## Plasmodium falciparum PF3D7_0821300 – ATP-dependent RNA helicase DHX36, putative

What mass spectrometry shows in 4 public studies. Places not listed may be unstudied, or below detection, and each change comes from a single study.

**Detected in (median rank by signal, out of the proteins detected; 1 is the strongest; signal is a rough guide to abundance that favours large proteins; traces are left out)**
  gametocytes  no. 1200 of 4300 (1 study)
  cultured cells  no. 1500 of 3800 (2 studies, 1400 to 1500)
  stage V gametocytes  no. 1300 of 2300 (1 study)
  asexual blood stage (Plasmodium falciparum with Homo sapiens)  no. 2900 of 5900 (1 study)

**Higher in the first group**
  GID2 knockout vs wild type [Plasmodium falciparum parasites in cultured human red blood cells, whole cell lysate]: 1.6x (n=5)

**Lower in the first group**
  GD1 knockout vs wild type, day 5 [Plasmodium falciparum gametocytes in cultured human red blood cells]: 1.6x (n=5)